# rps-27 (Small ribosomal subunit protein eS27) in Caenorhabditis elegans

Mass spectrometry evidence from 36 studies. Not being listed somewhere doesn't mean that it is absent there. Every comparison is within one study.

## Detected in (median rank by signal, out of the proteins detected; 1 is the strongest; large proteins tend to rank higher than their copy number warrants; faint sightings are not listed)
- whole worm | #20 of 1400 (1 study)
- gravid adult | #37 of 3400 (1 study)
- whole body | #140 of 5100 (9 studies, middle half 73 to 560)
- whole organism | #130 of 4100 (6 studies, 42 to 1500)
- embryo | #96 of 1900 (1 study)
- adult worm | #100 of 2100 (1 study)
- L4 larva | #190 of 3800 (2 studies, 110 to 260)
- gonad | #210 of 2500 (1 study)
- larva | #250 of 3300 (1 study)
- whole animal | #380 of 4700 (4 studies, 41 to 1100)
- germline | #160 of 720 (1 study)
- young adult | #380 of 3000 (4 studies, 280 to 2700)
- intestine | #350 of 2100 (1 study)
- dauer larva | #570 of 3100 (1 study)

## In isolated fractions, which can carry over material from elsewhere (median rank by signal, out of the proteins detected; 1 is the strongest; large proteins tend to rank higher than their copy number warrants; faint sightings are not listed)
- whole animal, polysomes | #75 of 2900 (1 study)
- whole animal, insoluble fraction | #89 of 3900 (1 study)
- L4 larva, mitochondria | #130 of 5900 (1 study)
- whole-animal lysate, insoluble fraction | #180 of 2700 (1 study)
- larva, soluble fraction | #100 of 790 (1 study)
- whole-animal lysate, soluble fraction | #320 of 4000 (1 study)

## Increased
- whole daf-2(e1370) mutant Caenorhabditis elegans larvae | L3 larvae (exiting dauer) vs dauer larvae | 3× (n=3)
- 1-day-old adult Caenorhabditis elegans sek-1 mutant worms | cisplatin (300 ug/ml, 6 h) vs untreated, in sek-1 mutants | 1.3× (n=4)

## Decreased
- single whole adult Caenorhabditis elegans worms | adult day 10 vs adult day 1 | 2.5× (n=10)
- single whole adult Caenorhabditis elegans worms | adult day 5 vs adult day 1 | 2× (n=11)
- insoluble protein aggregates from Caenorhabditis elegans | day 6 vs day 0, wild type | 2.2× (n=3)
- whole adult C. elegans worms | day 15 vs day 1 of adulthood, wild type | 3.7× (n=4)
- whole adult Caenorhabditis elegans worms fed E. coli HT115 | adult day 12 vs adult day 2, both control RNAi | 1.8× (n=5)

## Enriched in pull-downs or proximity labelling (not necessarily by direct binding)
- streptavidin pull-downs from whole-worm lysates of Caenorhabditis elegans | SUTU-7::TurboID pull-down vs rab-3 promoter TurboID control pull-down | 7.1× (n=3)
- anti-GFP immunoprecipitates from Caenorhabditis elegans animals | ENDU-2::EGFP pull-down vs control pull-down | quantified only in ENDU-2 IP (n=2)